Proteins in cell pellets of a Prevotella ruminicola and Butyrivibrio fibrisolvens co-culture grown on fructose (1 to 402 of 2417)

Prevotella ruminicola (now Xylanibacter ruminicola) and Butyrivibrio fibrisolvens are rumen bacteria that degrade plant polysaccharides. They were grown together in YCFA medium with fructose. Cell-pellet proteins were fractionated by basic-pH reversed-phase chromatography and quantified by label-free mass spectrometry.

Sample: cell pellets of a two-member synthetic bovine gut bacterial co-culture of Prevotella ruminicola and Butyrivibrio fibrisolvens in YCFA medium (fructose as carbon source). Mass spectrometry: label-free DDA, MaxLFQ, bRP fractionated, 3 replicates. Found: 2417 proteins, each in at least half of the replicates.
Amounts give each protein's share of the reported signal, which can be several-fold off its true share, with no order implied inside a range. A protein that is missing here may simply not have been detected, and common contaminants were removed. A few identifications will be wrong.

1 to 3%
SHI05043.1 (small subunit ribosomal protein S6); SHI12787.1 (DNA-binding protein HU-beta); SHI26939.1 (large subunit ribosomal protein L10); SHI27198.1 (small subunit ribosomal protein S9); SHI29118.1 (multiple sugar transport system ATP-binding protein); SHI29334.1 (DNA-binding protein HU-beta); SHI72378.1 (3-hydroxybutyryl-CoA dehydrogenase); SHI83999.1 (glyceraldehyde 3-phosphate dehydrogenase).

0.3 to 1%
AVO74968.1 (acyl-CoA dehydrogenase, short-chain specific) from Megasphaera elsdenii; SHH02081.1 (NifU homolog involved in Fe-S cluster formation); SHH43614.1 (small subunit ribosomal protein S20); SHH45839.1 (basic membrane protein A); SHH48055.1 (small subunit ribosomal protein S16); SHH69157.1 (putative multiple sugar transport system substrate-binding protein); SHH83935.1 (pyruvate phosphate dikinase); SHI04622.1 (pyruvate-ferredoxin/flavodoxin oxidoreductase); SHI11545.1 (large subunit ribosomal protein L35); SHI15246.1 (elongation factor Ts); SHI15256.1 (small subunit ribosomal protein S2); SHI23321.1 (large subunit ribosomal protein L27); SHI24041.1 (Biotin-requiring enzyme); SHI25606.1 (2-dehydro-3-deoxyphosphogluconate aldolase / (4S)-4-hydroxy-2-oxoglutarate aldolase); SHI26151.1 (fructose-bisphosphate aldolase, class II); SHI26869.1 (butyrate kinase); SHI26927.1 (large subunit ribosomal protein L1); SHI26962.1 (SSU ribosomal protein S12P); SHI26968.1 (small subunit ribosomal protein S7); SHI26974.1 (elongation factor G); SHI26979.1 (elongation factor Tu); SHI26994.1 (SSU ribosomal protein S10P); SHI27000.1 (large subunit ribosomal protein L3); SHI27005.1 (large subunit ribosomal protein L4); SHI27010.1 (large subunit ribosomal protein L23); SHI27016.1 (large subunit ribosomal protein L2); SHI27021.1 (small subunit ribosomal protein S19); SHI27042.1 (large subunit ribosomal protein L29); SHI27048.1 (small subunit ribosomal protein S17); SHI27058.1 (large subunit ribosomal protein L24).
SHI27063.1 (large subunit ribosomal protein L5); SHI27072.1 (small subunit ribosomal protein S8); SHI27080.1 (large subunit ribosomal protein L6); SHI27093.1 (small subunit ribosomal protein S5); SHI27100.1 (large subunit ribosomal protein L30); SHI27106.1 (large subunit ribosomal protein L15); SHI27138.1 (small subunit ribosomal protein S13); SHI27143.1 (small subunit ribosomal protein S11); SHI27149.1 (small subunit ribosomal protein S4); SHI27161.1 (large subunit ribosomal protein L17); SHI27194.1 (large subunit ribosomal protein L13); SHI28581.1 (formate C-acetyltransferase); SHI34919.1 (phosphoenolpyruvate carboxykinase (ATP)); SHI46994.1 (arabinogalactan oligomer / maltooligosaccharide transport system substrate-binding protein); SHI49258.1 (3-oxoacyl-[acyl-carrier-protein] synthase II); SHI53714.1 (L-fucose isomerase); SHI72257.1 (electron transfer flavoprotein alpha subunit); SHI72300.1 (electron transfer flavoprotein beta subunit); SHI72338.1 (butyryl-CoA dehydrogenase); SHI72426.1 (enoyl-CoA hydratase); SHI72467.1 (acetyl-CoA C-acetyltransferase); SHI72508.1 (putative sigma-54 modulation protein); SHI84055.1 (phosphoglycerate kinase); SHI84552.1 (small subunit ribosomal protein S1); SHI98393.1 (trigger factor); WP_013063408.1 (lipoprotein) from Prevotella ruminicola; WP_013063865.1 (type I glyceraldehyde-3-phosphate dehydrogenase); WP_013064050.1 (HU family DNA-binding protein); WP_013064454.1 (OmpA family protein) from Prevotella ruminicola; WP_013065104.1 (class II fructose-1,6-bisphosphate aldolase) from Prevotella ruminicola.
WP_013065477.1 (fucose isomerase) from Prevotella ruminicola.

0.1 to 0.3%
AVO73923.1 (rubrerythrin family protein) from Megasphaera elsdenii; CS5B02G162800.1; SHH02046.1 (GGGtGRT protein); SHH03631.1 (glutamate synthase (NADPH/NADH) small chain); SHH12083.1 (Leucyl aminopeptidase (aminopeptidase T)); SHH12853.1 (oligopeptide transport system substrate-binding protein); SHH41724.1 (Membrane protease subunit, stomatin/prohibitin family, contains C-terminal Zn-ribbon domain); SHH42211.1 (phosphoserine aminotransferase apoenzyme); SHH42247.1 (D-3-phosphoglycerate dehydrogenase); SHH47466.1 (phosphate acetyltransferase); SHH47553.1 (large subunit ribosomal protein L32).
SHH48242.1 (large subunit ribosomal protein L19); SHH52696.1 (PTS system, fructose-specific IIC component); SHH53499.1 (glutamate dehydrogenase (NADP+)); SHH55323.1 (raffinose/stachyose/melibiose transport system substrate-binding protein); SHH69128.1 (putative multiple sugar transport system ATP-binding protein); SHH70392.1 (transketolase); SHH70425.1 (transketolase); SHH88963.1 (hypothetical protein SAMN02745229_01087); SHH89305.1 (putative multiple sugar transport system substrate-binding protein); SHH89614.1 (glucose-6-phosphate isomerase); SHH93898.1 (DNA-binding protein HU-beta).
SHI02920.1 (superoxide reductase); SHI05006.1 (small subunit ribosomal protein S18); SHI05024.1 (single-strand DNA-binding protein); SHI11530.1 (translation initiation factor IF-3); SHI11560.1 (large subunit ribosomal protein L20); SHI12658.1 (6-phosphofructokinase 1); SHI15036.1 (hypothetical protein SAMN02745229_01668); SHI15944.1 (chaperonin GroEL); SHI17607.1 (hypothetical protein SAMN02745229_01871); SHI17667.1 (raffinose/stachyose/melibiose transport system substrate-binding protein); SHI17678.1 (sucrose phosphorylase).
SHI17688.1 (alpha-galactosidase); SHI18757.1 (Rubrerythrin); SHI20779.1 (molecular chaperone DnaK); SHI22822.1 (ketol-acid reductoisomerase); SHI23076.1 (large subunit ribosomal protein L28); SHI23304.1 (large subunit ribosomal protein L21); SHI24023.1 (oxaloacetate decarboxylase, alpha subunit); SHI24056.1 (Acetyl-CoA carboxylase, carboxyltransferase component); SHI24101.1 (alanyl-tRNA synthetase); SHI24166.1 (DNA-binding regulatory protein, YebC/PmpR family); SHI24395.1 (elongation factor G).
SHI25366.1 (large subunit ribosomal protein L31); SHI26862.1 (phosphate butyryltransferase); SHI26899.1 (large subunit ribosomal protein L33); SHI26920.1 (large subunit ribosomal protein L11); SHI26946.1 (large subunit ribosomal protein L7/L12); SHI26952.1 (DNA-directed RNA polymerase subunit beta); SHI26957.1 (DNA-directed RNA polymerase subunit beta'); SHI27026.1 (large subunit ribosomal protein L22); SHI27032.1 (small subunit ribosomal protein S3); SHI27037.1 (large subunit ribosomal protein L16); SHI27053.1 (large subunit ribosomal protein L14).
SHI27087.1 (large subunit ribosomal protein L18); SHI27112.1 (protein translocase subunit secY/sec61 alpha); SHI27155.1 (DNA-directed RNA polymerase subunit alpha); SHI27642.1 (diaminopimelate dehydrogenase); SHI29268.1 (Uncharacterized conserved protein YaaN involved in tellurite resistance); SHI29611.1 (fructose-bisphosphate aldolase, class II); SHI36203.1 (methionine adenosyltransferase); SHI36298.1 (6-phosphofructokinase); SHI36567.1 (Regulator of protease activity HflC, stomatin/prohibitin superfamily); SHI40166.1 (threonyl-tRNA synthetase); SHI40397.1 (cold shock protein (beta-ribbon, CspA family)).
SHI46203.1 (D-methionine transport system substrate-binding protein); SHI53613.1 (F-type H+-transporting ATPase subunit beta); SHI55703.1 (replication restart DNA helicase PriA); SHI58284.1 (uridylate kinase); SHI58327.1 (ribosome recycling factor); SHI59259.1 (small subunit ribosomal protein S15); SHI59313.1 (polyribonucleotide nucleotidyltransferase); SHI70787.1 (putative aldouronate transport system substrate-binding protein); SHI84107.1 (triosephosphate isomerase); SHI85291.1 (deoxyribose-phosphate aldolase); SHI92359.1 (aspartate kinase).
SHI93832.1 (hypothetical protein SAMN02745229_03866); SHJ05842.1 (phosphoglucomutase); SHJ06669.1 (Helix-turn-helix domain-containing protein); WP_005347537.1 (50S ribosomal protein L14); WP_006950479.1 (DUF4295 domain-containing protein); WP_013063016.1 (50S ribosomal protein L4) from Prevotella ruminicola; WP_013063031.1 (elongation factor Tu); WP_013063072.1 (30S ribosomal protein S17); WP_013063208.1 (50S ribosomal protein L30); WP_013063360.1 (50S ribosomal protein L13); WP_013063372.1 (NADP-specific glutamate dehydrogenase).
WP_013063532.1 (30S ribosomal protein S14); WP_013063558.1 (30S ribosomal protein S9); WP_013063842.1 (response regulator transcription factor); WP_013063861.1 (30S ribosomal protein S16); WP_013063888.1 (tetratricopeptide repeat protein) from Prevotella ruminicola; WP_013064028.1 (electron transfer flavoprotein subunit beta/FixA family protein); WP_013064089.1 (winged helix-turn-helix domain-containing protein) from Prevotella ruminicola; WP_013064185.1 (50S ribosomal protein L35); WP_013064241.1 (50S ribosomal protein L27); WP_013064302.1 (biopolymer transporter ExbD); WP_013064326.1 (succinate dehydrogenase/fumarate reductase iron-sulfur subunit) from Prevotella ruminicola.
WP_013064390.1 (hypothetical protein) from Prevotella ruminicola; WP_013064482.1 (elongation factor Ts); WP_013064571.1 (hypothetical protein) from Prevotella ruminicola; WP_013064715.1 (30S ribosomal protein S10); WP_013064744.1 (50S ribosomal protein L15); WP_013064757.1 (3-phosphoserine/phosphohydroxythreonine transaminase); WP_013064765.1 (30S ribosomal protein S18); WP_013064908.1 (50S ribosomal protein L2); WP_013064963.1 (50S ribosomal protein L11); WP_013065111.1 (hypothetical protein) from Prevotella ruminicola; WP_013065231.1 (phosphoenolpyruvate carboxykinase (ATP)).
WP_013065322.1 (nitrogen-fixing protein NifU); WP_013065435.1 (MotA/TolQ/ExbB proton channel family protein) from Prevotella ruminicola; WP_013065496.1 (triose-phosphate isomerase); WP_013065620.1 (OmpA family protein) from Prevotella ruminicola; WP_013065643.1 (YebC/PmpR family DNA-binding transcriptional regulator); WP_013065652.1 (50S ribosomal protein L24); WP_049769087.1 (hypothetical protein) from Prevotella ruminicola; WP_143040062.1 (SusC/RagA family TonB-linked outer membrane protein) from Prevotella ruminicola.

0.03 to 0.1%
CS3B02G186100.1; SHH02238.1 (aspartate-semialdehyde dehydrogenase) from Butyrivibrio fibrisolvens; SHH03667.1 (ferredoxin--NADP+ reductase) from Butyrivibrio fibrisolvens; SHH03747.1 (Formate-tetrahydrofolate ligase) from Butyrivibrio fibrisolvens; SHH03825.1 (hypothetical protein SAMN02745229_00059) from Butyrivibrio fibrisolvens; SHH04764.1 (iron (metal) dependent repressor, DtxR family) from Butyrivibrio fibrisolvens; SHH13428.1 (flotillin) from Butyrivibrio fibrisolvens; SHH13721.1 (CxxC motif-containing protein) from Butyrivibrio fibrisolvens; SHH13802.1 (glycerol-3-phosphate dehydrogenase) from Butyrivibrio fibrisolvens; SHH41036.1 (ribonucrease Y) from Butyrivibrio fibrisolvens; SHH41388.1 (hypothetical protein SAMN02745229_00381) from Butyrivibrio fibrisolvens; SHH42085.1 (zinc-ribbon domain-containing protein) from Butyrivibrio fibrisolvens; SHH42804.1 (hypothetical protein SAMN02745229_00422) from Butyrivibrio fibrisolvens.
SHH45800.1 (ABC-type glycerol-3-phosphate transport system, substrate-binding protein) from Butyrivibrio fibrisolvens; SHH45879.1 (simple sugar transport system ATP-binding protein) from Butyrivibrio fibrisolvens; SHH46662.1 (methylglyoxal synthase) from Butyrivibrio fibrisolvens; SHH52740.1 (phosphocarrier protein) from Butyrivibrio fibrisolvens; SHH52783.1 (phosphotransferase system, enzyme I, PtsI) from Butyrivibrio fibrisolvens; SHH53624.1 (elongation factor P) from Butyrivibrio fibrisolvens; SHH54030.1 (cell division protein FtsZ) from Butyrivibrio fibrisolvens; SHH66505.1 (Ribose 5-phosphate isomerase RpiB) from Butyrivibrio fibrisolvens; SHH66770.1 (multiple sugar transport system substrate-binding protein) from Butyrivibrio fibrisolvens; SHH69207.1 (Alcohol dehydrogenase, class IV) from Butyrivibrio fibrisolvens; SHH82532.1 (3-deoxy-D-arabinoheptulosonate-7-phosphate synthase) from Butyrivibrio fibrisolvens; SHH83862.1 (ATPase components of ABC transporters with duplicated ATPase domains) from Butyrivibrio fibrisolvens; SHH85117.1 (putative aldouronate transport system substrate-binding protein) from Butyrivibrio fibrisolvens.
SHH85517.1 (4-methyl-5(b-hydroxyethyl)-thiazole monophosphate biosynthesis) from Butyrivibrio fibrisolvens; SHH85703.1 (alpha-N-arabinofuranosidase) from Butyrivibrio fibrisolvens; SHH85794.1 (beta-glucosidase) from Butyrivibrio fibrisolvens; SHH87810.1 (tyrosyl-tRNA synthetase) from Butyrivibrio fibrisolvens; SHH89561.1 (Cytidylate kinase) from Butyrivibrio fibrisolvens; SHH93979.1 (Protein of unknown function) from Butyrivibrio fibrisolvens; SHH94308.1 (RNA polymerase Rpb6) from Butyrivibrio fibrisolvens; SHH94531.1 (glycerate dehydrogenase) from Butyrivibrio fibrisolvens; SHI04001.1 (UDP-glucuronate decarboxylase) from Butyrivibrio fibrisolvens; SHI04307.1 (stage V sporulation protein G) from Butyrivibrio fibrisolvens; SHI04549.1 (ribose 5-phosphate isomerase B) from Butyrivibrio fibrisolvens; SHI04569.1 (L-threonylcarbamoyladenylate synthase) from Butyrivibrio fibrisolvens; SHI04668.1 (large subunit ribosomal protein L9) from Butyrivibrio fibrisolvens.
SHI10862.1 (Inosine-uridine nucleoside N-ribohydrolase) from Butyrivibrio fibrisolvens; SHI11490.1 (Adenylosuccinate synthetase) from Butyrivibrio fibrisolvens; SHI12899.1 (ech hydrogenase subunit E) from Butyrivibrio fibrisolvens; SHI13865.1 (LL-diaminopimelate aminotransferase apoenzyme) from Butyrivibrio fibrisolvens; SHI15464.1 (two-component system, chemotaxis family, response regulator CheY) from Butyrivibrio fibrisolvens; SHI15958.1 (chaperonin GroES) from Butyrivibrio fibrisolvens; SHI17362.1 (flagellin) from Butyrivibrio fibrisolvens; SHI18379.1 (simple sugar transport system substrate-binding protein) from Butyrivibrio fibrisolvens; SHI18534.1 (Uncharacterized protein, pyridoxamine 5'-phosphate oxidase (PNPOx-like) family) from Butyrivibrio fibrisolvens; SHI18563.1 (multiple sugar transport system substrate-binding protein) from Butyrivibrio fibrisolvens; SHI20392.1 (dTDP-4-dehydrorhamnose reductase) from Butyrivibrio fibrisolvens; SHI20416.1 (hypothetical protein SAMN02745229_02050) from Butyrivibrio fibrisolvens; SHI20431.1 (flagellar operon protein TIGR03826) from Butyrivibrio fibrisolvens.
SHI20707.1 (cysteine desulfurase) from Butyrivibrio fibrisolvens; SHI20769.1 (molecular chaperone DnaJ) from Butyrivibrio fibrisolvens; SHI20832.1 (aldose 1-epimerase) from Butyrivibrio fibrisolvens; SHI22864.1 (branched-chain amino acid aminotransferase) from Butyrivibrio fibrisolvens; SHI23093.1 (hypothetical protein SAMN02745229_02239) from Butyrivibrio fibrisolvens; SHI23160.1 (hypothetical protein SAMN02745229_02248) from Butyrivibrio fibrisolvens; SHI23338.1 (RNA-binding protein) from Butyrivibrio fibrisolvens; SHI23363.1 (ribosome-associated protein) from Butyrivibrio fibrisolvens; SHI24093.1 (SSU ribosomal protein S21P) from Butyrivibrio fibrisolvens; SHI24346.1 (malate dehydrogenase (oxaloacetate-decarboxylating)) from Butyrivibrio fibrisolvens; SHI24461.1 (indolepyruvate ferredoxin oxidoreductase beta subunit) from Butyrivibrio fibrisolvens; SHI25488.1 (DNA-binding response regulator, OmpR family, contains REC and winged-helix (wHTH) domain) from Butyrivibrio fibrisolvens; SHI25552.1 (hypothetical protein SAMN02745229_02464) from Butyrivibrio fibrisolvens.
SHI25612.1 (2-dehydro-3-deoxygluconokinase) from Butyrivibrio fibrisolvens; SHI26124.1 (DNA-binding response regulator, OmpR family, contains REC and winged-helix (wHTH) domain) from Butyrivibrio fibrisolvens; SHI27119.1 (Adenylate kinase) from Butyrivibrio fibrisolvens; SHI27131.1 (translation initiation factor IF-1) from Butyrivibrio fibrisolvens; SHI28351.1 (dTDP-glucose 4,6-dehydratase) from Butyrivibrio fibrisolvens; SHI28493.1 (carbon storage regulator, CsrA) from Butyrivibrio fibrisolvens; SHI28609.1 (protein of unknown function) from Butyrivibrio fibrisolvens; SHI28932.1 (transcription elongation factor GreA) from Butyrivibrio fibrisolvens; SHI29102.1 (Uncharacterized membrane protein YesL) from Butyrivibrio fibrisolvens; SHI29420.1 (hypoxanthine phosphoribosyltransferase) from Butyrivibrio fibrisolvens; SHI29565.1 (alpha-glucosidase) from Butyrivibrio fibrisolvens; SHI36110.1 (uncharacterized protein SAMN02745229_02969) from Butyrivibrio fibrisolvens; SHI40209.1 (SEC-C motif-containing protein) from Butyrivibrio fibrisolvens.
SHI40490.1 (dihydrodipicolinate reductase) from Butyrivibrio fibrisolvens; SHI40628.1 (GTP-binding protein) from Butyrivibrio fibrisolvens; SHI43357.1 (Isoleucyl-tRNA synthetase) from Butyrivibrio fibrisolvens; SHI43912.1 (dihydroorotate dehydrogenase (NAD+) catalytic subunit) from Butyrivibrio fibrisolvens; SHI46071.1 (cysteine synthase A) from Butyrivibrio fibrisolvens; SHI46329.1 (orotidine-5'-phosphate decarboxylase) from Butyrivibrio fibrisolvens; SHI46531.1 (phosphoribosylformylglycinamidine cyclo-ligase) from Butyrivibrio fibrisolvens; SHI46619.1 (phosphoribosylamine--glycine ligase) from Butyrivibrio fibrisolvens; SHI47034.1 (arabinogalactan oligomer / maltooligosaccharide transport system permease protein) from Butyrivibrio fibrisolvens; SHI48475.1 (leucyl-tRNA synthetase) from Butyrivibrio fibrisolvens; SHI49208.1 (3-hydroxyacyl-[acyl-carrier-protein] dehydratase) from Butyrivibrio fibrisolvens; SHI49305.1 (3-oxoacyl-[acyl-carrier-protein] reductase) from Butyrivibrio fibrisolvens; SHI49404.1 (enoyl-[acyl-carrier protein] reductase II) from Butyrivibrio fibrisolvens.
SHI49958.1 (Nitroreductase) from Butyrivibrio fibrisolvens; SHI50009.1 (glutathione peroxidase) from Butyrivibrio fibrisolvens; SHI51999.1 (glucokinase) from Butyrivibrio fibrisolvens; SHI52269.1 (peptidyl-prolyl cis-trans isomerase B (cyclophilin B)) from Butyrivibrio fibrisolvens; SHI53182.1 (aspartyl-tRNA synthetase) from Butyrivibrio fibrisolvens; SHI53408.1 (F-type H+-transporting ATPase subunit b) from Butyrivibrio fibrisolvens; SHI53463.1 (F-type H+-transporting ATPase subunit delta) from Butyrivibrio fibrisolvens; SHI53514.1 (F-type H+-transporting ATPase subunit alpha) from Butyrivibrio fibrisolvens; SHI53666.1 (F-type H+-transporting ATPase subunit epsilon) from Butyrivibrio fibrisolvens; SHI53803.1 (UDP-N-acetylglucosamine/UDP-N-acetylgalactosaminediphosphorylase) from Butyrivibrio fibrisolvens; SHI56469.1 (spoIIIJ-associated protein) from Butyrivibrio fibrisolvens; SHI56765.1 (seryl-tRNA synthetase) from Butyrivibrio fibrisolvens; SHI58236.1 (Polymer-forming protein) from Butyrivibrio fibrisolvens.
SHI58847.1 (NusA antitermination factor) from Butyrivibrio fibrisolvens; SHI59001.1 (translation initiation factor IF-2) from Butyrivibrio fibrisolvens; SHI59052.1 (ribosome-binding factor A) from Butyrivibrio fibrisolvens; SHI70121.1 (hypothetical protein SAMN02745229_03482) from Butyrivibrio fibrisolvens; SHI71951.1 (Listeria/Bacterioides repeat-containing protein, partial) from Butyrivibrio fibrisolvens; SHI72678.1 (two-component system, chemotaxis family, response regulator CheY) from Butyrivibrio fibrisolvens; SHI72801.1 (aspartyl aminopeptidase) from Butyrivibrio fibrisolvens; SHI80164.1 (ABC-2 type transport system ATP-binding protein) from Butyrivibrio fibrisolvens; SHI84711.1 (electron transport complex protein RnfC) from Butyrivibrio fibrisolvens; SHI84974.1 (electron transport complex, RnfABCDGE type, B subunit) from Butyrivibrio fibrisolvens; SHI85608.1 (4Fe-4S binding domain-containing protein) from Butyrivibrio fibrisolvens; SHI86308.1 (putative endopeptidase) from Butyrivibrio fibrisolvens; SHI92496.1 (IMP dehydrogenase) from Butyrivibrio fibrisolvens.
SHI92596.1 (hypothetical protein SAMN02745229_03850) from Butyrivibrio fibrisolvens; SHI96412.1 (Membrane protease subunit, stomatin/prohibitin family, contains C-terminal Zn-ribbon domain) from Butyrivibrio fibrisolvens; SHI96713.1 (Cro/C1-type HTH DNA-binding domain-containing protein) from Butyrivibrio fibrisolvens; SHI98348.1 (ATP-dependent Clp protease, protease subunit) from Butyrivibrio fibrisolvens; SHJ03122.1 (purine-nucleoside phosphorylase) from Butyrivibrio fibrisolvens; WP_013063010.1 (trigger factor); WP_013063070.1 (hypothetical protein); WP_013063135.1 (30S ribosomal protein S7); WP_013063140.1 (50S ribosomal protein L28); WP_013063203.1 (elongation factor G); WP_013063216.1 (30S ribosomal protein S11); WP_013063542.1 (fumarate reductase/succinate dehydrogenase flavoprotein subunit) from Prevotella ruminicola; WP_013063597.1 (50S ribosomal protein L21).
WP_013063602.1 (phosphate acetyltransferase) from Prevotella ruminicola; WP_013063631.1 (30S ribosomal protein S1); WP_013063820.1 (DNA-directed RNA polymerase subunit omega); WP_013063840.1 (dUTP diphosphatase); WP_013063848.1 (lipoprotein); WP_013063855.1 (acyl-CoA dehydrogenase) from Prevotella ruminicola; WP_013063889.1 (rubrerythrin family protein); WP_013063965.1 (50S ribosomal protein L34); WP_013063989.1 (aminopeptidase); WP_013064062.1 (type B 50S ribosomal protein L31); WP_013064086.1 (pseudouridine synthase); WP_013064141.1 (30S ribosomal protein S8); WP_013064196.1 (ribosome recycling factor).
WP_013064198.1 (polyribonucleotide nucleotidyltransferase) from Prevotella ruminicola; WP_013064223.1 (TonB-dependent receptor) from Prevotella ruminicola; WP_013064235.1 (orotate phosphoribosyltransferase); WP_013064246.1 (50S ribosomal protein L3); WP_013064281.1 (ribose 5-phosphate isomerase B); WP_013064299.1 (galactokinase); WP_013064312.1 (3-methyl-2-oxobutanoate dehydrogenase subunit VorB) from Prevotella ruminicola; WP_013064329.1 (50S ribosomal protein L9); WP_013064382.1 (RagB/SusD family nutrient uptake outer membrane protein) from Prevotella ruminicola; WP_013064392.1 (MBL fold metallo-hydrolase) from Prevotella ruminicola; WP_013064431.1 (alpha-mannosidase) from Prevotella ruminicola; WP_013064508.1 (NADP-specific glutamate dehydrogenase) from Prevotella ruminicola; WP_013064524.1 (3-oxoacyl-[acyl-carrier-protein] reductase) from Prevotella ruminicola.
WP_013064630.1 (diphosphate--fructose-6-phosphate 1-phosphotransferase) from Prevotella ruminicola; WP_013064694.1 (DUF5606 domain-containg protein); WP_013064747.1 (30S ribosomal protein S4); WP_013064777.1 (molecular chaperone DnaK) from Prevotella ruminicola; WP_013064789.1 (OmpH family outer membrane protein) from Prevotella ruminicola; WP_013064805.1 (transcription termination/antitermination factor NusG); WP_013064811.1 (methylmalonyl-CoA epimerase); WP_013064877.1 (50S ribosomal protein L22); WP_013064994.1 (DNA polymerase III subunit beta); WP_013065032.1 (50S ribosomal protein L14); WP_013065033.1 (galactose mutarotase); WP_013065079.1 (glucosamine-6-phosphate deaminase); WP_013065107.1 (serine hydroxymethyltransferase).
WP_013065116.1 (fumarate hydratase) from Prevotella ruminicola; WP_013065209.1 (50S ribosomal protein L29); WP_013065210.1 (30S ribosomal protein S13); WP_013065233.1 (50S ribosomal protein L19); WP_013065241.1 (tetratricopeptide repeat protein); WP_013065257.1 (phosphoglycerate kinase); WP_013065274.1 (30S ribosomal protein S21); WP_013065278.1 (50S ribosomal protein L16) from Prevotella ruminicola; WP_013065299.1 (OmpH family outer membrane protein); WP_013065308.1 (hypothetical protein); WP_013065318.1 (thioredoxin) from Prevotella ruminicola; WP_013065333.1 (30S ribosomal protein S20); WP_013065342.1 (TonB-dependent receptor) from Prevotella ruminicola.
WP_013065372.1 (pyruvate:ferredoxin (flavodoxin) oxidoreductase); WP_013065434.1 (chaperonin GroEL); WP_013065456.1 (3-phosphoglycerate dehydrogenase); WP_013065472.1 (50S ribosomal protein L23); WP_013065476.1 (30S ribosomal protein S19); WP_013065488.1 (acyl carrier protein); WP_013065523.1 (30S ribosomal protein S2); WP_013065551.1 (pyridoxal 5'-phosphate synthase lyase subunit PdxS) from Prevotella ruminicola; WP_013065585.1 (molecular chaperone DnaK); WP_013065631.1 (tellurium resistance protein) from Prevotella ruminicola; WP_013065636.1 (50S ribosomal protein L17); WP_013065641.1 (nucleotidyltransferase); WP_013065667.1 (50S ribosomal protein L5).
WP_013065680.1 (TonB-dependent receptor) from Prevotella ruminicola; WP_013065722.1 (sugar kinase); WP_013065726.1 (50S ribosomal protein L25/general stress protein Ctc) from Prevotella ruminicola; WP_013065728.1 (50S ribosomal protein L1); WP_028902366.1 (30S ribosomal protein S5); WP_028906567.1 (transcription termination/antitermination protein NusA); WP_033149489.1 (50S ribosomal protein L18); WP_033149620.1 (hypothetical protein) from Prevotella ruminicola; WP_033151233.1 (ketol-acid reductoisomerase); WP_041385475.1 (capsule biosynthesis protein) from Prevotella ruminicola; WP_041385547.1 (transketolase) from Prevotella ruminicola; WP_041386238.1 (TonB-dependent receptor) from Prevotella ruminicola; WP_041386329.1 (RagB/SusD family nutrient uptake outer membrane protein) from Prevotella ruminicola.
WP_041386844.1 (insulinase family protein) from Prevotella ruminicola; WP_049769076.1 (hypothetical protein); WP_074683752.1 (hypothetical protein); WP_080517169.1 (Do family serine endopeptidase) from Prevotella ruminicola; WP_080517182.1 (DUF3868 domain-containing protein) from Prevotella ruminicola; WP_080517211.1 (DUF5115 domain-containing protein) from Prevotella ruminicola; WP_143040133.1 (RagB/SusD family nutrient uptake outer membrane protein) from Prevotella ruminicola.

Ribosomal proteins and HU-type DNA-binding proteins make up much of the top of the list, most of them Butyrivibrio entries. Prevotella contributes a lipoprotein, an OmpA family protein and an HU protein. Glycolytic enzymes, butyrate kinase and sugar-transport components are also present.